**Fjoh_0488 (TPR repeat-containing protein), Flavobacterium johnsoniae**

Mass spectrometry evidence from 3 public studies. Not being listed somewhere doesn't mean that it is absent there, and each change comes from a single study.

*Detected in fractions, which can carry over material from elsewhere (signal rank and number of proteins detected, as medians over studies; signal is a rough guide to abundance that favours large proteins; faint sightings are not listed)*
cultured cells, soluble fraction: #130 of 2400 (1 study)
cultured cells, culture medium: #100 of 1200 (1 study)
cultured cells, membranes: #260 of 1700 (2 studies, 200 to 320)
cultured cells, outer membrane: #370 of 1800 (1 study)

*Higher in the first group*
BamA depletion (aTC removed 6 h) vs BamA induced (with aTC), in membranes of Flavobacterium johnsoniae UW101 bamA depletion strain grown in CYE medium: 1.8-fold (n=3)